Gallus gallus RBM33 (RNA binding motif protein 33)

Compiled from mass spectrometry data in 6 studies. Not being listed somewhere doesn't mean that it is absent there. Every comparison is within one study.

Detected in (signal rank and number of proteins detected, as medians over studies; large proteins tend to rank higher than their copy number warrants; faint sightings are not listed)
- DT40 cells: rank 1900 of 6100 (1 study)
- bursa of Fabricius (Gallus gallus with Reticuloendotheliosis virus): rank 3100 of 5600 (1 study)
- chondrogenic micromass culture: rank 3200 of 5900 (1 study)

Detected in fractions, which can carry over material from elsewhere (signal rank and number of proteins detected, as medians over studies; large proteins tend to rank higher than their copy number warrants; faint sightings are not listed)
- DT40 cells, chromatin: rank 420 of 4200 (1 study)

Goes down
- day 15 vs day 1 of chondrogenic culture [chondrogenic micromass cultures from chicken embryonic limb bud chondroprogenitor cells]: 2.1× (n=3)
- day 6 vs day 1 of chondrogenic culture [chondrogenic micromass cultures from chicken embryonic limb bud chondroprogenitor cells]: quantified only in Day 1 (n=3)

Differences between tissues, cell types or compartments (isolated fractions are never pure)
- migrasomes (collagen) vs cell body [Gallus gallus embryo cells]: 2.1× lower (n=3)
- migrasomes (trypsin) vs cell body [Gallus gallus embryo cells]: 2.1× lower (n=2)

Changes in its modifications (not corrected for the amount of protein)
- S58+S69 phosphorylation (A0A1D5PCJ6): diapause (cold storage at 16 °C for about a week) vs fresh [chicken embryos (blastoderm)]: 1.6× higher (n=3)
- S58+S69 phosphorylation (A0A1D5PCJ6): 4 h incubation at 37.8 °C vs diapause [chicken embryos (blastoderm)]: 1.7× lower (n=3)
- S900 phosphorylation (A0A1D5PCJ6): diapause (cold storage at 16 °C for about a week) vs fresh [chicken embryos (blastoderm)]: 1.4× lower (n=3)
- S900 phosphorylation (A0A1D5PCJ6): 4 h incubation at 37.8 °C vs diapause [chicken embryos (blastoderm)]: 1.8× higher (n=3)